Title: Sus scrofa Uncharacterized protein (LOC100626015) [A0A287BG93]

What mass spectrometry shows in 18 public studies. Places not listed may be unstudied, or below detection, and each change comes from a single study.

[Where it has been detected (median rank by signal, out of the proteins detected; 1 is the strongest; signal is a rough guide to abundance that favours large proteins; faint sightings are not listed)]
• anterior pituitary cells: no. 150 of 6400 (1 study)
• pancreas: no. 230 of 6000 (1 study)
• distal colon: no. 170 of 3200 (1 study)
• granulosa cells: no. 400 of 3700 (2 studies, 310 to 480)
• IPEC-J2 cells: no. 620 of 2000 (1 study)
• proximal colon: no. 830 of 3500 (1 study)
• IPEC-J2 cells (Sus scrofa with Salmonella enterica): no. 690 of 2100 (1 study)
• pituitary gland: no. 1300 of 6400 (1 study)
• endometrium: no. 1200 of 5100 (1 study)
• duodenum: no. 980 of 3500 (1 study)
• cecum: no. 1000 of 3500 (1 study)
• liver: no. 1100 of 3700 (2 studies, 1000 to 1100)
• stomach pylorus: no. 1200 of 3000 (1 study)
• lung: no. 1700 of 6100 (1 study)
• kidney: no. 1300 of 3300 (1 study)
• artery: no. 1000 of 2100 (1 study)
• ileum: no. 1400 of 3300 (1 study)
• skeletal muscle: no. 1300 of 3000 (1 study)
• stomach fundus: no. 1200 of 2400 (1 study)
• jejunum: no. 1500 of 3500 (1 study)
• fermented sausage (Sus scrofa with Lactococcus lactis): no. 1300 of 1900 (1 study)
• lung upper lobe: no. 1600 of 2900 (1 study)
• lung lower lobe: no. 1700 of 3200 (1 study)
• lung: no. 2200 of 4600 (1 study)
• cerebral cortex: no. 2500 of 4600 (1 study)
• caudate nucleus: no. 2800 of 5100 (1 study)